Equus caballus SART3, Spliceosome associated factor 3, U4/U6 recycling protein [ENSECAP00000000465]

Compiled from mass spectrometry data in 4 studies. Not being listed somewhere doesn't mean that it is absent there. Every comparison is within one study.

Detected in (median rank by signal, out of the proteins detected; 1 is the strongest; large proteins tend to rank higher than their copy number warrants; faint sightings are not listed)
myofibroblasts  no. 1400 of 3200 (1 study)
endometrium  no. 1200 of 2000 (1 study)
superficial digital flexor tendon  no. 2000 of 4600 (1 study)
right atrium  no. 2100 of 4800 (1 study)
deep digital flexor tendon  no. 2100 of 3900 (1 study)
left ventricle  no. 2200 of 4500 (1 study)
right ventricle  no. 2300 of 4600 (1 study)
left atrium  no. 2300 of 4500 (1 study)
common digital extensor tendon  no. 2300 of 3800 (1 study)